Homo sapiens SETD1A, Histone-lysine N-methyltransferase SETD1A [O15047] (entries 1 to 186 of 373)

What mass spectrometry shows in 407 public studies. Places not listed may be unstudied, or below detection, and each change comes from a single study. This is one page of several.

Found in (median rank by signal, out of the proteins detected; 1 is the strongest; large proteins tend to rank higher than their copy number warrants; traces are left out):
- MEG-01 cells — #790 of 7400 (1 study)
- soleus muscle — #1100 of 5800 (1 study)
- KBM-7 cells — #1500 of 7500 (1 study)
- RC-K8 cells — #1800 of 7800 (1 study)
- memory T cells — #1700 of 5500 (1 study)
- Hep3B2.1-7 cells — #1800 of 6600 (1 study)
- naive T cells — #1700 of 5400 (1 study)
- SNU-423 cells — #1900 of 6600 (1 study)
- Flp-In T-REx 293 cells — #2200 of 8300 (1 study)
- D283 Med cells — #2400 of 9600 (1 study)
- JJN-3 cells — #2400 of 8400 (1 study)
- NALM-6 cells — #2400 of 8100 (1 study)
- OCI-Ly1 cells — #2400 of 7900 (1 study)
- cardiac organoids — #2200 of 6600 (1 study)
- Merkel cell carcinoma xenograft tumor (Homo sapiens with Mus musculus) — #3000 of 11000 (1 study)
- CD34+ hematopoietic stem/progenitor cells — #2500 of 7000 (1 study)
- A2780 cells — #2700 of 7600 (2 studies, 1800 to 3700)
- VL-17A cells — #2500 of 6100 (1 study)
- iPSC-derived midbrain progenitor cells — #2600 of 6700 (1 study)
- colorectal tumor — #2900 of 8000 (2 studies, 1500 to 4300)
- MD55A3 cells — #2800 of 7700 (1 study)
- iPSC-derived retinal pigment epithelium — #2900 of 7600 (1 study)
- SaOS-2 cells — #2400 of 5400 (2 studies, 170 to 4700)
- TIG-3 cells — #2700 of 6700 (1 study)
- SEM cells — #3000 of 8100 (1 study)
- medulloblastoma — #3000 of 7700 (2 studies, 2900 to 3100)
- JeKo-1 cells — #2500 of 5500 (1 study)
- medulloblastoma tumor — #3100 of 8300 (1 study)
- HL-60 cells — #2600 of 5700 (3 studies, 2500 to 3700)
- 1321N1 cells — #3600 of 11000 (1 study)
- A673 cells — #2800 of 6300 (1 study)
- LM2 cells — #3000 of 7400 (1 study)
- AML cells — #2700 of 5700 (1 study)
- spleen — #2000 of 3200 (1 study)
- breast tumor — #2500 of 4600 (1 study)
- NCI-H929 cells — #3400 of 8500 (1 study)
- pancreatic cancer cells — #2800 of 5900 (2 studies, 2200 to 3400)
- skin tumor — #3000 of 6500 (1 study)
- RPTEC/TERT1 cells — #2400 of 4000 (1 study)
- HT-1080 cells — #3500 of 8500 (2 studies, 2400 to 4500)
- GSC456 glioblastoma stem cells — #3200 of 7000 (1 study)
- iPSC-derived neurons — #3300 of 7500 (2 studies)
- EA.hy926 cells — #3400 of 7900 (2 studies, 2800 to 4100)
- bone marrow plasma cells — #3000 of 5900 (1 study)
- A549-ACE2 cells — #3100 of 6300 (1 study)
- A549-ACE2 cells (Homo sapiens with Severe acute respiratory syndrome coronavirus 2) — #3100 of 6300 (1 study)
- liver — #2800 of 5000 (2 studies, 2100 to 3500)
- T-ALL cells — #3400 of 7500 (1 study)
- AML blasts — #3000 of 5800 (2 studies, 2700 to 3300)
- LP-1 cells — #3600 of 8100 (1 study)
- embryonic stem cells — #3800 of 9000 (3 studies, 3300 to 3800)
- HEK293T cells — #3200 of 6400 (25 studies, middle half 2400 to 3700)
- iPSC-derived neuronal cells — #3500 of 7600 (1 study)
- H460 cells — #3200 of 6500 (1 study)
- ARPE-19 cells — #3600 of 8300 (1 study)
- A549 cells (Homo sapiens with Simian adenovirus Y25 with Severe acute respiratory syndrome coronavirus 2) — #3200 of 6400 (1 study)
- CD4+ T cells — #3600 of 7700 (2 studies, 3100 to 4000)
- A549 cells (Homo sapiens with Influenza A virus) — #3800 of 8800 (2 studies, 3500 to 4100)
- kidney tubular epithelial cells — #3900 of 9200 (1 study)
- SK-MEL-28 cells — #4300 of 11000 (1 study)
- peripheral blood leukemia cells — #3100 of 5700 (2 studies, 3000 to 3300)
- DAOY cells — #3500 of 7000 (1 study)
- OPM-2 cells — #3800 of 8100 (1 study)
- SUM159PT cells — #3400 of 6800 (2 studies, 2900 to 4000)
- MCF-7 cells — #3700 of 7900 (8 studies, middle half 3300 to 4000)
- HEK293 cells — #3500 of 7100 (27 studies, middle half 3000 to 4000)
- MEL202 R625G-DEG cells — #3700 of 7900 (1 study)
- HepG2 cells — #3700 of 7800 (12 studies, middle half 2500 to 4100)
- LS180 cells — #4400 of 11000 (1 study)
- 2-cell embryo — #3300 of 6100 (1 study)
- fibroblasts (Homo sapiens with Murine respirovirus) — #3600 of 7300 (1 study)
- MOLT-4 cells — #3200 of 5600 (2 studies, 2800 to 3600)
- N/TERT-1 keratinocytes — #3600 of 6900 (1 study)
- fibroblasts — #3800 of 7500 (2 studies, 3600 to 3900)
- TEX cells — #3600 of 6800 (1 study)
- iPSC-derived cardiomyocytes — #4100 of 8600 (2 studies, 3900 to 4300)
- lymphoma cell lines — #4200 of 9100 (1 study)
- Kasumi-1 cells — #2800 of 4200 (1 study)
- HFFF-TERT fibroblasts (Homo sapiens with human cytomegalovirus) — #3400 of 5800 (1 study)
- T-REx-293 cells — #3700 of 7100 (2 studies, 3500 to 3900)
- NT2-D1 cells — #3200 of 5000 (1 study)
- pluripotent stem cells — #3400 of 5600 (1 study)
- neural stem cells — #4100 of 8400 (2 studies, 3900 to 4300)
- OCI-AML3 cells — #3500 of 6000 (1 study)
- GP2d cells — #3500 of 6200 (1 study)
- HK-2 cells — #3100 of 4600 (2 studies, 2900 to 3200)
- A375 cells — #4000 of 8000 (4 studies, 3900 to 4200)
- Huh7 cells (Homo sapiens with SARS coronavirus) — #3600 of 6500 (1 study)
- cancer cell lines — #3800 of 6900 (2 studies)
- CD4+CCR6+ T cells — #3200 of 5000 (1 study)
- peripheral blood mononuclear cells — #3500 of 5900 (3 studies, 2100 to 4300)
- iPSC-derived microglia — #3700 of 6500 (1 study)
- LNCaP AI cells — #3700 of 6700 (1 study)
- 22Rv1 cells — #3800 of 7000 (2 studies, 3400 to 4300)
- HCT116 cells — #3700 of 6700 (14 studies, middle half 3500 to 4200)
- lung adenocarcinoma cells — #3900 of 7100 (2 studies, 2200 to 5500)
- urothelial cells — #4000 of 7500 (1 study)
- Hs 578T cells — #3400 of 5500 (1 study)
- iPSC-derived astrocytes — #3800 of 6800 (2 studies, 3000 to 4600)
- HMC3 cells — #4100 of 8100 (2 studies, 4000 to 4300)
- urothelial cells (Homo sapiens with BK polyomavirus) — #4000 of 7500 (1 study)
- MCF7 and T47D cells — #4000 of 7400 (1 study)
- RKO cells — #3900 of 7100 (4 studies, 3100 to 4100)
- cerebral organoids — #4000 of 7200 (2 studies, 3400 to 4500)
- mobilized peripheral blood CD34+ cells — #4300 of 8300 (1 study)
- LS1034 cells — #4200 of 7900 (1 study)
- SNU-C5 cells (Homo sapiens with Escherichia coli) — #4500 of 9100 (1 study)
- THP-1 cells — #3700 of 6100 (8 studies, middle half 2800 to 4000)
- testis — #3600 of 5700 (1 study)
- MDA-MB-231 cells — #4000 of 7000 (8 studies, middle half 2600 to 5000)
- NCI-H660 cells — #4600 of 9500 (1 study)
- embryoid bodies — #4000 of 7200 (1 study)
- 293T cells (Homo sapiens with Severe acute respiratory syndrome coronavirus 2) — #4100 of 7600 (1 study)
- MV4-11 cells — #3900 of 6700 (5 studies, 1300 to 4900)
- OCI-AML2 cells — #3500 of 5200 (2 studies, 3000 to 3900)
- T cells — #3500 of 5400 (1 study)
- MM.1S cells — #3900 of 6800 (5 studies, 2800 to 4400)
- HaCaT cells (Homo sapiens with Human alphaherpesvirus 1) — #3900 of 6600 (1 study)
- NB1 cells — #4400 of 8300 (2 studies, 3700 to 5000)
- BT-20 cells — #4300 of 8100 (1 study)
- Flp-In 293 cells — #4200 of 7700 (1 study)
- colon cancer cells — #3700 of 6100 (1 study)
- OECM-1 cells — #3900 of 6700 (1 study)
- renal proximal tubular epithelial cells — #4200 of 7500 (1 study)
- SNU-C5 cells — #4300 of 8000 (1 study)
- 293T cells — #4200 of 7600 (1 study)
- THP-1 macrophages — #3600 of 5500 (3 studies, 2600 to 4800)
- renal proximal tubular epithelial cells (Homo sapiens with BK polyomavirus) — #4200 of 7500 (1 study)
- Jurkat cells — #4200 of 7500 (9 studies, middle half 3000 to 4600)
- mesenchymal stem cells — #4000 of 6900 (2 studies)
- Huh7 cells — #4200 of 7500 (6 studies, 2300 to 5100)
- HAP1 cells — #4100 of 7200 (8 studies, middle half 3000 to 4600)
- SKM-1 cells — #3800 of 6000 (1 study)
- induced pluripotent stem cells — #4300 of 7800 (13 studies, middle half 3800 to 4600)
- pericytes (Homo sapiens with Severe acute respiratory syndrome coronavirus 2) — #3900 of 6500 (1 study)
- K562 cells — #4100 of 7000 (14 studies, middle half 3400 to 4400)
- H441 cells — #4300 of 7700 (2 studies, 3800 to 4800)
- articular chondrocytes — #4200 of 7200 (1 study)
- A549 cells — #4200 of 7400 (12 studies, middle half 3600 to 4900)
- induced neurons — #4300 of 7600 (3 studies, 4000 to 5200)
- PEO1 cells — #3900 of 6300 (1 study)
- U-87 MG cells — #4400 of 7900 (2 studies, 3800 to 4900)
- ME-1 cells — #3800 of 5800 (1 study)
- PNT1A cells — #3600 of 5300 (1 study)
- U2OS cells — #4400 of 8000 (5 studies, 2700 to 5900)
- MIA PaCa-2 cells — #4000 of 6500 (6 studies, 3300 to 4600)
- ovarian tumor — #4700 of 8900 (1 study)
- SET-2 cells — #3800 of 5900 (1 study)
- SK-N-BE(2) cells (Homo sapiens with Human alphaherpesvirus 3) — #3700 of 5600 (1 study)
- KM12 cells — #4100 of 6700 (1 study)
- SCaBER cells — #3600 of 5400 (1 study)
- neural progenitor cells — #4300 of 7500 (2 studies, 4000 to 4600)
- NB4 cells — #3800 of 6000 (1 study)
- foreskin fibroblasts — #4700 of 9000 (1 study)
- HEK293 Flp-In cells — #4600 of 8400 (1 study)
- pericytes (Homo sapiens with Human immunodeficiency virus 1 with Severe acute respiratory syndrome coronavirus 2) — #4000 of 6500 (1 study)
- BT-549 cells — #4300 of 7500 (1 study)
- Huh7 cells (Homo sapiens with Severe acute respiratory syndrome coronavirus 2) — #4400 of 7600 (1 study)
- RPMI-8226 cells — #3900 of 6200 (2 studies, 3300 to 4600)
- MDA-MB-468 cells — #4700 of 8800 (2 studies)
- Huh7 cells (Homo sapiens with MERS coronavirus) — #4200 of 6900 (1 study)
- leukemic stem/progenitor cells — #4500 of 7800 (1 study)
- pericytes — #4100 of 6500 (1 study)
- prostate cancer cells — #5000 of 9600 (1 study)
- T24 cells — #4500 of 7700 (2 studies, 3500 to 5500)
- KG-1a cells — #3900 of 6000 (1 study)
- ML-2 cells — #3900 of 5800 (1 study)
- PLB-985 cells — #3900 of 5900 (1 study)
- OVCAR-3 cells — #4800 of 8700 (2 studies, 4000 to 5600)
- Mono-Mac-6 cells — #4000 of 6000 (1 study)
- BT-474 cells — #4600 of 8000 (2 studies, 4200 to 5000)
- iPSC-derived neural cells — #4700 of 8300 (1 study)
- HaCaT cells — #4800 of 8400 (3 studies, 3900 to 5600)
- MM6 cells — #4000 of 5900 (1 study)
- breast — #4000 of 5900 (1 study)
- SIG-M5 cells — #4000 of 5800 (1 study)
- HFFF-TERT fibroblasts (Homo sapiens with Human betaherpesvirus 5) — #4600 of 7800 (1 study)
- Ishikawa cells — #4300 of 6800 (1 study)
- NCI-H1568 cells — #4400 of 7200 (1 study)
- GAMG cells — #4300 of 6600 (1 study)
- UT-7 cells — #4000 of 5900 (1 study)
- SD-1 cells — #4000 of 5700 (1 study)
- SH-SY5Y cells — #4800 of 8400 (9 studies, middle half 3700 to 5100)
- PC-3 cells — #4600 of 7600 (3 studies, 4500 to 5000)
- cancer-associated fibroblasts — #4200 of 6400 (1 study)
- PSN1 cells — #5000 of 8900 (1 study)